**TG 18:2_18:2_18:3**

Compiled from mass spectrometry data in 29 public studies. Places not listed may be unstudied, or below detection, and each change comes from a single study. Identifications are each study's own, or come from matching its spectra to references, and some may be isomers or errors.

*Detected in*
liver (Mus musculus): 3 studies
blood plasma (Homo sapiens): 2 studies
ear skin (Mus musculus): 2 studies
blood plasma (Mus musculus): 2 studies
blood serum (Mus musculus): 2 studies
heart (Mus musculus): 2 studies
aerial parts (Arabidopsis thaliana): 1 study
shoot (Arabidopsis thaliana): 1 study
whole body (Haemonchus contortus): 1 study
latex (Hevea brasiliensis): 1 study
latex (Hevea guianensis): 1 study
latex (Hevea pauciflora): 1 study
latex (Hevea spruceana): 1 study
bone (Homo sapiens): 1 study
stool (Homo sapiens): 1 study
MIA PaCa-2 cells (Homo sapiens): 1 study
PANC-1 cells (Homo sapiens): 1 study
blood (Homo sapiens): 1 study
white adipose tissue (Homo sapiens): 1 study
adrenal gland (Mus musculus): 1 study
brown adipose tissue (Mus musculus): 1 study
feces (Mus musculus): 1 study
kidney (Mus musculus): 1 study
small intestine (Mus musculus): 1 study
testis (Mus musculus): 1 study
white adipose tissue (Mus musculus): 1 study
cerebellum (Mus musculus): 1 study
olfactory bulb (Mus musculus): 1 study
retina (Mus musculus): 1 study
blood serum (Mus musculus with Toxoplasma gondii): 1 study
lung (Mus musculus): 1 study
lung (Mus musculus with Mycobacterium tuberculosis): 1 study
adipose tissue (Mus musculus): 1 study
inguinal adipose tissue (Mus musculus): 1 study
perigonadal adipose tissue (Mus musculus): 1 study
liver tumor (Mus musculus): 1 study
aerial parts (Oryza sativa): 1 study
blood serum (Rattus norvegicus): 1 study
blood plasma (Rattus norvegicus): 1 study
heart (Rattus norvegicus): 1 study
kidney (Rattus norvegicus): 1 study
lung (Rattus norvegicus): 1 study
liver (Rattus norvegicus): 1 study
aerial parts (Solanum melongena): 1 study

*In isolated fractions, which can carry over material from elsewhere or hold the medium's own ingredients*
endothelial cells, extracellular vesicles (Mus musculus): 1 study
skeletal muscle, mitochondria (Mus musculus): 1 study
blood plasma, lipoprotein fractions (Mus musculus): 1 study

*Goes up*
heat stress (38 °C, 1 day) vs control (22 °C) [upper-ground parts of 17-day-old Arabidopsis thaliana Col-0 plants grown on agar plates]: 3.2-fold (n=3)

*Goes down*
Spade vs wild type at 10 weeks [ear skin of mice at 10 weeks of age]: 2.9-fold (n=3)
12 weeks after Mycobacterium tuberculosis infection vs uninfected [lung of adult female BALB/c mice]: 2.1-fold (n=5)